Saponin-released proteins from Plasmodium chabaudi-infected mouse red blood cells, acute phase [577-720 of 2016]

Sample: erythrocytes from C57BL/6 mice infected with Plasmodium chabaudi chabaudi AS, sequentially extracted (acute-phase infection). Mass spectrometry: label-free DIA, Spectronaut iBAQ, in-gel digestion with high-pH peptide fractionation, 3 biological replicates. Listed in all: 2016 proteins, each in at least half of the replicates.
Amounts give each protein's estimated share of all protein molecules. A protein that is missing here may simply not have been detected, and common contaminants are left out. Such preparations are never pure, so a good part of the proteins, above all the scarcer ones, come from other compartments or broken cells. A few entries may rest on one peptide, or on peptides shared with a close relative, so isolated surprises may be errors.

{"gene": "PCHAS_1242400", "protein": "ubiquitin carboxyl-terminal hydrolase 14, putative", "organism": "Plasmodium chabaudi", "abundance (%)": 0.013, "detected_in": "3/3"}
{"gene": "Rars1", "protein": "Arginine--tRNA ligase, cytoplasmic", "organism": "Mus musculus", "abundance (%)": 0.013, "detected_in": "3/3"}
{"gene": "Tfam", "protein": "Transcription factor A, mitochondrial", "organism": "Mus musculus", "abundance (%)": 0.013, "detected_in": "3/3"}
{"gene": "Rpia", "protein": "Ribose-5-phosphate isomerase", "organism": "Mus musculus", "abundance (%)": 0.013, "detected_in": "3/3"}
{"gene": "PC000072.01.0", "protein": "Adenylosuccinate synthetase", "organism": "Plasmodium chabaudi", "abundance (%)": 0.013, "detected_in": "3/3"}
{"gene": "PCHAS_0836600", "protein": "cytoadherence linked asexual protein 9, putative", "organism": "Plasmodium chabaudi", "abundance (%)": 0.013, "detected_in": "3/3"}
{"gene": "Tomm70", "protein": "Mitochondrial import receptor subunit TOM70", "organism": "Mus musculus", "abundance (%)": 0.013, "detected_in": "2/3"}
{"gene": "PCHAS_1346200", "protein": "translation initiation factor eIF-2B subunit gamma, putative", "organism": "Plasmodium chabaudi", "abundance (%)": 0.013, "detected_in": "3/3"}
{"gene": "Iars1", "protein": "Isoleucine--tRNA ligase, cytoplasmic", "organism": "Mus musculus", "abundance (%)": 0.013, "detected_in": "3/3"}
{"gene": "Psmb7", "protein": "Proteasome subunit beta type-7", "organism": "Mus musculus", "abundance (%)": 0.013, "detected_in": "3/3"}
{"gene": "Nit2", "protein": "Omega-amidase NIT2", "organism": "Mus musculus", "abundance (%)": 0.013, "detected_in": "3/3"}
{"gene": "PCHAS_1144300", "protein": "conserved protein, unknown function", "organism": "Plasmodium chabaudi", "abundance (%)": 0.013, "detected_in": "3/3"}
{"gene": "Lamp2", "protein": "Lysosome-associated membrane glycoprotein 2", "organism": "Mus musculus", "abundance (%)": 0.013, "detected_in": "3/3"}
{"gene": "PCHAS_0912500", "protein": "pyridoxine biosynthesis protein PDX2, putative", "organism": "Plasmodium chabaudi", "abundance (%)": 0.013, "detected_in": "3/3"}
{"gene": "Prep", "protein": "Prolyl endopeptidase", "organism": "Mus musculus", "abundance (%)": 0.013, "detected_in": "3/3"}
{"gene": "Rpl11", "protein": "Large ribosomal subunit protein uL5", "organism": "Mus musculus", "abundance (%)": 0.013, "detected_in": "3/3"}
{"gene": "Lamp1", "protein": "Lysosome-associated membrane glycoprotein 1", "organism": "Mus musculus", "abundance (%)": 0.013, "detected_in": "3/3"}
{"gene": "PCHAS_0811200", "protein": "FHA domain protein, putative", "organism": "Plasmodium chabaudi", "abundance (%)": 0.013, "detected_in": "3/3"}
{"gene": "Psmc3", "protein": "26S proteasome regulatory subunit 6A", "organism": "Mus musculus", "abundance (%)": 0.013, "detected_in": "3/3"}
{"gene": "PCHAS_0306500", "protein": "adenylosuccinate lyase, putative", "organism": "Plasmodium chabaudi", "abundance (%)": 0.013, "detected_in": "3/3"}
{"gene": "PCHAS_1408600", "protein": "carbamoyl phosphate synthetase, putative", "organism": "Plasmodium chabaudi", "abundance (%)": 0.013, "detected_in": "3/3"}
{"gene": "PCHAS_1229700", "protein": "Plasmodium exported protein (PHIST), unknown function", "organism": "Plasmodium chabaudi", "abundance (%)": 0.013, "detected_in": "3/3"}
{"gene": "Eif2s1", "protein": "Eukaryotic translation initiation factor 2 subunit 1", "organism": "Mus musculus", "abundance (%)": 0.012, "detected_in": "3/3"}
{"gene": "Arpc4", "protein": "Actin-related protein 2/3 complex subunit 4", "organism": "Mus musculus", "abundance (%)": 0.012, "detected_in": "3/3"}
{"gene": "Psmc1", "protein": "26S proteasome regulatory subunit 4", "organism": "Mus musculus", "abundance (%)": 0.012, "detected_in": "3/3"}
{"gene": "Txndc5", "protein": "Thioredoxin domain-containing protein 5", "organism": "Mus musculus", "abundance (%)": 0.012, "detected_in": "3/3"}
{"gene": "Psmc6", "protein": "26S proteasome regulatory subunit 10B", "organism": "Mus musculus", "abundance (%)": 0.012, "detected_in": "3/3"}
{"gene": "PCHAS_0416400", "protein": "coatomer subunit beta, putative", "organism": "Plasmodium chabaudi", "abundance (%)": 0.012, "detected_in": "3/3"}
{"gene": "PCHAS_0933500", "protein": "HECT-like E3 ubiquitin ligase, putative", "organism": "Plasmodium chabaudi", "abundance (%)": 0.012, "detected_in": "3/3"}
{"gene": "Gpx4", "protein": "Phospholipid hydroperoxide glutathione peroxidase GPX4", "organism": "Mus musculus", "abundance (%)": 0.012, "detected_in": "3/3"}
{"gene": "Hsd17b4", "protein": "Peroxisomal multifunctional enzyme type 2", "organism": "Mus musculus", "abundance (%)": 0.012, "detected_in": "3/3"}
{"gene": "SEY1", "protein": "Protein SEY1 homolog", "organism": "Plasmodium chabaudi", "abundance (%)": 0.012, "detected_in": "3/3"}
{"gene": "Mtif2", "protein": "Translation initiation factor IF-2, mitochondrial", "organism": "Mus musculus", "abundance (%)": 0.012, "detected_in": "2/3"}
{"gene": "Eprs1", "protein": "Bifunctional glutamate/proline--tRNA ligase", "organism": "Mus musculus", "abundance (%)": 0.012, "detected_in": "3/3"}
{"gene": "Slfn14", "protein": "Protein SLFN14", "organism": "Mus musculus", "abundance (%)": 0.012, "detected_in": "3/3"}
{"gene": "Phgdh", "protein": "D-3-phosphoglycerate dehydrogenase", "organism": "Mus musculus", "abundance (%)": 0.012, "detected_in": "3/3"}
{"gene": "S100a14", "protein": "Protein S100-A14", "organism": "Mus musculus", "abundance (%)": 0.012, "detected_in": "2/3"}
{"gene": "Ap2a2", "protein": "AP-2 complex subunit alpha-2", "organism": "Mus musculus", "abundance (%)": 0.012, "detected_in": "3/3"}
{"gene": "Ap2a1", "protein": "AP-2 complex subunit alpha-1", "organism": "Mus musculus", "abundance (%)": 0.012, "detected_in": "3/3"}
{"gene": "PCHAS_1353700", "protein": "MSP7-like protein", "organism": "Plasmodium chabaudi", "abundance (%)": 0.012, "detected_in": "3/3"}
{"gene": "PCHAS_1352300", "protein": "isoleucine--tRNA ligase, putative", "organism": "Plasmodium chabaudi", "abundance (%)": 0.012, "detected_in": "3/3"}
{"gene": "Mocs1", "protein": "Molybdenum cofactor biosynthesis protein 1", "organism": "Mus musculus", "abundance (%)": 0.012, "detected_in": "3/3"}
{"gene": "PCHAS_1363200", "protein": "isocitrate dehydrogenase", "organism": "Plasmodium chabaudi", "abundance (%)": 0.012, "detected_in": "3/3"}
{"gene": "Myg1", "protein": "MYG1 exonuclease", "organism": "Mus musculus", "abundance (%)": 0.012, "detected_in": "3/3"}
{"gene": "PCHAS_1125000", "protein": "ATPase, putative", "organism": "Plasmodium chabaudi", "abundance (%)": 0.011, "detected_in": "3/3"}
{"gene": "Fdxr", "protein": "NADPH:adrenodoxin oxidoreductase, mitochondrial", "organism": "Mus musculus", "abundance (%)": 0.011, "detected_in": "3/3"}
{"gene": "PCHAS_0938321", "protein": "fam-a protein", "organism": "Plasmodium chabaudi", "abundance (%)": 0.011, "detected_in": "3/3"}
{"gene": "Ranbp1", "protein": "Ran-specific GTPase-activating protein", "organism": "Mus musculus", "abundance (%)": 0.011, "detected_in": "3/3"}
{"gene": "PCHAS_1358900", "protein": "sodium-dependent phosphate transporter, putative", "organism": "Plasmodium chabaudi", "abundance (%)": 0.011, "detected_in": "3/3"}
{"gene": "PCHAS_1036700", "protein": "glycerophosphodiester phosphodiesterase, putative", "organism": "Plasmodium chabaudi", "abundance (%)": 0.011, "detected_in": "3/3"}
{"gene": "Rpl30", "protein": "Large ribosomal subunit protein eL30", "organism": "Mus musculus", "abundance (%)": 0.011, "detected_in": "3/3"}
{"gene": "Gba2", "protein": "Non-lysosomal glucosylceramidase", "organism": "Mus musculus", "abundance (%)": 0.011, "detected_in": "2/3"}
{"gene": "Mars1", "protein": "Methionine--tRNA ligase, cytoplasmic", "organism": "Mus musculus", "abundance (%)": 0.011, "detected_in": "3/3"}
{"gene": "Cct4", "protein": "T-complex protein 1 subunit delta", "organism": "Mus musculus", "abundance (%)": 0.011, "detected_in": "3/3"}
{"gene": "PCHAS_0501200", "protein": "early transcribed membrane protein", "organism": "Plasmodium chabaudi", "abundance (%)": 0.011, "detected_in": "3/3"}
{"gene": "Hal", "protein": "Histidine ammonia-lyase", "organism": "Mus musculus", "abundance (%)": 0.011, "detected_in": "3/3"}
{"gene": "Psmd3", "protein": "26S proteasome non-ATPase regulatory subunit 3", "organism": "Mus musculus", "abundance (%)": 0.011, "detected_in": "3/3"}
{"gene": "PCHAS_1448700", "protein": "asparagine-rich protein, putative", "organism": "Plasmodium chabaudi", "abundance (%)": 0.011, "detected_in": "3/3"}
{"gene": "Psmc2", "protein": "26S proteasome regulatory subunit 7", "organism": "Mus musculus", "abundance (%)": 0.011, "detected_in": "3/3"}
{"gene": "Gsdma", "protein": "Gasdermin-A", "organism": "Mus musculus", "abundance (%)": 0.011, "detected_in": "2/3"}
{"gene": "Aimp1", "protein": "Aminoacyl tRNA synthase complex-interacting multifunctional protein 1", "organism": "Mus musculus", "abundance (%)": 0.011, "detected_in": "3/3"}
{"gene": "Rdx", "protein": "Radixin", "organism": "Mus musculus", "abundance (%)": 0.011, "detected_in": "3/3"}
{"gene": "PCHAS_1141900", "protein": "nucleoside diphosphate kinase b, putative", "organism": "Plasmodium chabaudi", "abundance (%)": 0.011, "detected_in": "3/3"}
{"gene": "PCHAS_1442700", "protein": "ubiquitin-activating enzyme E1, putative", "organism": "Plasmodium chabaudi", "abundance (%)": 0.01, "detected_in": "3/3"}
{"gene": "Rps26", "protein": "Small ribosomal subunit protein eS26", "organism": "Mus musculus", "abundance (%)": 0.01, "detected_in": "3/3"}
{"gene": "Rpl15", "protein": "Large ribosomal subunit protein eL15", "organism": "Mus musculus", "abundance (%)": 0.01, "detected_in": "3/3"}
{"gene": "PCHAS_0615000", "protein": "LITAF-like zinc finger protein, putative", "organism": "Plasmodium chabaudi", "abundance (%)": 0.01, "detected_in": "3/3"}
{"gene": "PCHAS_1229100", "protein": "mannose-6-phosphate isomerase, putative", "organism": "Plasmodium chabaudi", "abundance (%)": 0.01, "detected_in": "3/3"}
{"gene": "PCHAS_0208900", "protein": "conserved Plasmodium protein, unknown function", "organism": "Plasmodium chabaudi", "abundance (%)": 0.01, "detected_in": "3/3"}
{"gene": "Xpnpep3", "protein": "Xaa-Pro aminopeptidase 3", "organism": "Mus musculus", "abundance (%)": 0.01, "detected_in": "3/3"}
{"gene": "Syncrip", "protein": "Heterogeneous nuclear ribonucleoprotein Q", "organism": "Mus musculus", "abundance (%)": 0.01, "detected_in": "3/3"}
{"gene": "Rpl36a", "protein": "Large ribosomal subunit protein eL42", "organism": "Mus musculus", "abundance (%)": 0.01, "detected_in": "3/3"}
{"gene": "Trim21", "protein": "E3 ubiquitin-protein ligase TRIM21", "organism": "Mus musculus", "abundance (%)": 0.01, "detected_in": "2/3"}
{"gene": "Supv3l1", "protein": "ATP-dependent RNA helicase SUPV3L1, mitochondrial", "organism": "Mus musculus", "abundance (%)": 0.01, "detected_in": "3/3"}
{"gene": "PCHAS_1243100", "protein": "AP-1/2 complex subunit beta, putative", "organism": "Plasmodium chabaudi", "abundance (%)": 0.01, "detected_in": "3/3"}
{"gene": "Lgals9", "protein": "Galectin-9", "organism": "Mus musculus", "abundance (%)": 0.01, "detected_in": "3/3"}
{"gene": "Farsa", "protein": "Phenylalanine--tRNA ligase alpha subunit", "organism": "Mus musculus", "abundance (%)": 0.01, "detected_in": "3/3"}
{"gene": "Apoh", "protein": "Beta-2-glycoprotein 1", "organism": "Mus musculus", "abundance (%)": 0.01, "detected_in": "3/3"}
{"gene": "PCHAS_1309900", "protein": "conserved Plasmodium protein, unknown function", "organism": "Plasmodium chabaudi", "abundance (%)": 0.01, "detected_in": "3/3"}
{"gene": "Uggt1", "protein": "UDP-glucose:glycoprotein glucosyltransferase 1", "organism": "Mus musculus", "abundance (%)": 0.01, "detected_in": "3/3"}
{"gene": "PCHAS_1419300", "protein": "conserved Plasmodium protein, unknown function", "organism": "Plasmodium chabaudi", "abundance (%)": 0.0099, "detected_in": "3/3"}
{"gene": "PCHAS_1236600", "protein": "conserved protein, unknown function", "organism": "Plasmodium chabaudi", "abundance (%)": 0.0099, "detected_in": "3/3"}
{"gene": "Rps15", "protein": "Small ribosomal subunit protein uS19", "organism": "Mus musculus", "abundance (%)": 0.0099, "detected_in": "3/3"}
{"gene": "PCHAS_1113100", "protein": "ras-related protein Rab-1A, putative", "organism": "Plasmodium chabaudi", "abundance (%)": 0.0098, "detected_in": "3/3"}
{"gene": "PCHAS_0615700", "protein": "conserved protein, unknown function", "organism": "Plasmodium chabaudi", "abundance (%)": 0.0097, "detected_in": "3/3"}
{"gene": "Rps2", "protein": "Small ribosomal subunit protein uS5", "organism": "Mus musculus", "abundance (%)": 0.0097, "detected_in": "3/3"}
{"gene": "Hsdl2", "protein": "Hydroxysteroid dehydrogenase-like protein 2", "organism": "Mus musculus", "abundance (%)": 0.0097, "detected_in": "3/3"}
{"gene": "Etf1", "protein": "Eukaryotic peptide chain release factor subunit 1", "organism": "Mus musculus", "abundance (%)": 0.0097, "detected_in": "3/3"}
{"gene": "PCHAS_0507100", "protein": "4-hydroxy-3-methylbut-2-en-1-yl diphosphate synthase (ferredoxin), putative", "organism": "Plasmodium chabaudi", "abundance (%)": 0.0097, "detected_in": "3/3"}
{"gene": "PCHAS_1423700", "protein": "GTP-binding translation elongation factor, putative", "organism": "Plasmodium chabaudi", "abundance (%)": 0.0096, "detected_in": "3/3"}
{"gene": "Dnajb1", "protein": "DnaJ homolog subfamily B member 1", "organism": "Mus musculus", "abundance (%)": 0.0095, "detected_in": "3/3"}
{"gene": "PCHAS_0825000", "protein": "thioredoxin reductase, putative", "organism": "Plasmodium chabaudi", "abundance (%)": 0.0095, "detected_in": "3/3"}
{"gene": "Dtymk", "protein": "Thymidylate kinase", "organism": "Mus musculus", "abundance (%)": 0.0095, "detected_in": "2/3"}
{"gene": "Psmd6", "protein": "26S proteasome non-ATPase regulatory subunit 6", "organism": "Mus musculus", "abundance (%)": 0.0095, "detected_in": "3/3"}
{"gene": "Cycs", "protein": "Cytochrome c, somatic", "organism": "Mus musculus", "abundance (%)": 0.0095, "detected_in": "3/3"}
{"gene": "Sars2", "protein": "Serine--tRNA ligase, mitochondrial", "organism": "Mus musculus", "abundance (%)": 0.0094, "detected_in": "3/3"}
{"gene": "Ndufaf7", "protein": "Protein arginine methyltransferase NDUFAF7, mitochondrial", "organism": "Mus musculus", "abundance (%)": 0.0094, "detected_in": "3/3"}
{"gene": "PCHAS_1326300", "protein": "conserved protein, unknown function", "organism": "Plasmodium chabaudi", "abundance (%)": 0.0094, "detected_in": "3/3"}
{"gene": "PCHAS_1337000", "protein": "shewanella-like protein phosphatase 1, putative", "organism": "Plasmodium chabaudi", "abundance (%)": 0.0093, "detected_in": "3/3"}
{"gene": "Hnrnpk", "protein": "Heterogeneous nuclear ribonucleoprotein K", "organism": "Mus musculus", "abundance (%)": 0.0093, "detected_in": "3/3"}
{"gene": "Tars2", "protein": "Threonine--tRNA ligase, mitochondrial", "organism": "Mus musculus", "abundance (%)": 0.0093, "detected_in": "3/3"}
{"gene": "Taco1", "protein": "Translational activator of cytochrome c oxidase 1", "organism": "Mus musculus", "abundance (%)": 0.0092, "detected_in": "3/3"}
{"gene": "PCHAS_0913200", "protein": "conserved protein, unknown function", "organism": "Plasmodium chabaudi", "abundance (%)": 0.0092, "detected_in": "3/3"}
{"gene": "PCHAS_0409500", "protein": "eukaryotic translation initiation factor 3 subunit K, putative", "organism": "Plasmodium chabaudi", "abundance (%)": 0.0092, "detected_in": "3/3"}
{"gene": "Mvp", "protein": "Major vault protein", "organism": "Mus musculus", "abundance (%)": 0.0092, "detected_in": "3/3"}
{"gene": "PCHAS_0705100", "protein": "coatomer subunit gamma, putative", "organism": "Plasmodium chabaudi", "abundance (%)": 0.0091, "detected_in": "3/3"}
{"gene": "Rpl28", "protein": "Large ribosomal subunit protein eL28", "organism": "Mus musculus", "abundance (%)": 0.0091, "detected_in": "3/3"}
{"gene": "PCHAS_1020100", "protein": "enoyl-CoA hydratase, putative", "organism": "Plasmodium chabaudi", "abundance (%)": 0.0091, "detected_in": "3/3"}
{"gene": "Mrrf", "protein": "Ribosome-recycling factor, mitochondrial", "organism": "Mus musculus", "abundance (%)": 0.009, "detected_in": "3/3"}
{"gene": "Bphl", "protein": "Serine hydrolase BPHL", "organism": "Mus musculus", "abundance (%)": 0.009, "detected_in": "3/3"}
{"gene": "Capzb", "protein": "F-actin-capping protein subunit beta", "organism": "Mus musculus", "abundance (%)": 0.0089, "detected_in": "3/3"}
{"gene": "Alad", "protein": "Delta-aminolevulinic acid dehydratase", "organism": "Mus musculus", "abundance (%)": 0.0089, "detected_in": "3/3"}
{"gene": "PCHAS_1467100", "protein": "rhoptry neck protein 3, putative", "organism": "Plasmodium chabaudi", "abundance (%)": 0.0089, "detected_in": "3/3"}
{"gene": "PCHAS_1345000", "protein": "lactate dehydrogenase, putative", "organism": "Plasmodium chabaudi", "abundance (%)": 0.0089, "detected_in": "3/3"}
{"gene": "PCHAS_1353800", "protein": "MSP7-like protein", "organism": "Plasmodium chabaudi", "abundance (%)": 0.0089, "detected_in": "3/3"}
{"gene": "Pklr", "protein": "Pyruvate kinase PKLR", "organism": "Mus musculus", "abundance (%)": 0.0089, "detected_in": "3/3"}
{"gene": "Pgam5", "protein": "Serine/threonine-protein phosphatase PGAM5, mitochondrial", "organism": "Mus musculus", "abundance (%)": 0.0088, "detected_in": "3/3"}
{"gene": "Adsl", "protein": "Adenylosuccinate lyase", "organism": "Mus musculus", "abundance (%)": 0.0088, "detected_in": "3/3"}
{"gene": "PCHAS_0106000", "protein": "coatomer alpha subunit, putative", "organism": "Plasmodium chabaudi", "abundance (%)": 0.0088, "detected_in": "3/3"}
{"gene": "Isoc2a", "protein": "Isochorismatase domain-containing protein 2A", "organism": "Mus musculus", "abundance (%)": 0.0087, "detected_in": "3/3"}
{"gene": "Pygm", "protein": "Glycogen phosphorylase, muscle form", "organism": "Mus musculus", "abundance (%)": 0.0087, "detected_in": "3/3"}
{"gene": "PCHAS_1015700", "protein": "coatomer subunit beta, putative", "organism": "Plasmodium chabaudi", "abundance (%)": 0.0087, "detected_in": "3/3"}
{"gene": "PCHAS_0811900", "protein": "selenide water dikinase, putative", "organism": "Plasmodium chabaudi", "abundance (%)": 0.0087, "detected_in": "3/3"}
{"gene": "PCHAS_0915200", "protein": "acyl-CoA-binding protein, putative", "organism": "Plasmodium chabaudi", "abundance (%)": 0.0087, "detected_in": "3/3"}
{"gene": "Cad", "protein": "Multifunctional protein CAD", "organism": "Mus musculus", "abundance (%)": 0.0087, "detected_in": "3/3"}
{"gene": "Psmd12", "protein": "26S proteasome non-ATPase regulatory subunit 12", "organism": "Mus musculus", "abundance (%)": 0.0086, "detected_in": "3/3"}
{"gene": "Mrpl37", "protein": "Large ribosomal subunit protein mL37", "organism": "Mus musculus", "abundance (%)": 0.0086, "detected_in": "2/3"}
{"gene": "Psmd2", "protein": "26S proteasome non-ATPase regulatory subunit 2", "organism": "Mus musculus", "abundance (%)": 0.0086, "detected_in": "3/3"}
{"gene": "Actr3", "protein": "Actin-related protein 3", "organism": "Mus musculus", "abundance (%)": 0.0086, "detected_in": "3/3"}
{"gene": "Plek", "protein": "Pleckstrin", "organism": "Mus musculus", "abundance (%)": 0.0086, "detected_in": "3/3"}
{"gene": "Eif3a", "protein": "Eukaryotic translation initiation factor 3 subunit A", "organism": "Mus musculus", "abundance (%)": 0.0086, "detected_in": "3/3"}
{"gene": "PCHAS_0207100", "protein": "4-hydroxy-3-methylbut-2-enyl diphosphate reductase, putative", "organism": "Plasmodium chabaudi", "abundance (%)": 0.0086, "detected_in": "2/3"}
{"gene": "Capza1", "protein": "F-actin-capping protein subunit alpha-1", "organism": "Mus musculus", "abundance (%)": 0.0086, "detected_in": "3/3"}
{"gene": "Ero1a", "protein": "ERO1-like protein alpha", "organism": "Mus musculus", "abundance (%)": 0.0086, "detected_in": "3/3"}
{"gene": "Smap1", "protein": "Stromal membrane-associated protein 1", "organism": "Mus musculus", "abundance (%)": 0.0086, "detected_in": "2/3"}
{"gene": "Dnm2", "protein": "Dynamin-2", "organism": "Mus musculus", "abundance (%)": 0.0085, "detected_in": "3/3"}
{"gene": "Impdh2", "protein": "Inosine-5'-monophosphate dehydrogenase 2", "organism": "Mus musculus", "abundance (%)": 0.0085, "detected_in": "3/3"}
{"gene": "Pacsin2", "protein": "Protein kinase C and casein kinase substrate in neurons protein 2", "organism": "Mus musculus", "abundance (%)": 0.0085, "detected_in": "2/3"}
{"gene": "Gars1", "protein": "Glycine--tRNA ligase", "organism": "Mus musculus", "abundance (%)": 0.0085, "detected_in": "3/3"}
{"gene": "Pafah1b1", "protein": "Platelet-activating factor acetylhydrolase IB subunit beta", "organism": "Mus musculus", "abundance (%)": 0.0085, "detected_in": "3/3"}
{"gene": "Lars1", "protein": "Leucine--tRNA ligase, cytoplasmic", "organism": "Mus musculus", "abundance (%)": 0.0085, "detected_in": "3/3"}
{"gene": "Gcn1", "protein": "Stalled ribosome sensor GCN1", "organism": "Mus musculus", "abundance (%)": 0.0085, "detected_in": "3/3"}
{"gene": "PCHAS_1460600", "protein": "kinesin-13, putative", "organism": "Plasmodium chabaudi", "abundance (%)": 0.0085, "detected_in": "2/3"}
{"gene": "Mgll", "protein": "Monoglyceride lipase", "organism": "Mus musculus", "abundance (%)": 0.0084, "detected_in": "3/3"}